**psmc1 (26S protease regulatory subunit 4), Xenopus tropicalis**

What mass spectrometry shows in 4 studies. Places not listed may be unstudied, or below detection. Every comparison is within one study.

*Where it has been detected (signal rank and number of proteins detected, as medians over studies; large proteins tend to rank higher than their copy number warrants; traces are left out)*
- stratum corneum — rank 97 of 290 (1 study)
- embryo — rank 270 of 1900 (1 study)
- toe tip — rank 530 of 2300 (1 study)
- back skin — rank 550 of 2100 (1 study)
- toe tip with claw — rank 550 of 2100 (1 study)

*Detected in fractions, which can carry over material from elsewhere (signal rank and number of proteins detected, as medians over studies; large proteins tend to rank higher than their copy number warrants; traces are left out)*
- skin, stratum corneum — rank 260 of 1200 (1 study)